## Kruppel like factor 16 (KLF16), Chlorocebus sabaeus

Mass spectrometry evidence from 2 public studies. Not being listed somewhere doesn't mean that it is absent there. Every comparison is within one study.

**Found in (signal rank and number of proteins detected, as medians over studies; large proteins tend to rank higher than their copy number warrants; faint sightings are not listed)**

  Vero E6 cells (Chlorocebus sabaeus with Severe acute respiratory syndrome coronavirus 2); #2300 of 4300 (1 study)
  Vero E6 cells; #2700 of 4000 (1 study)
  COS-7 cells; #5500 of 7900 (1 study)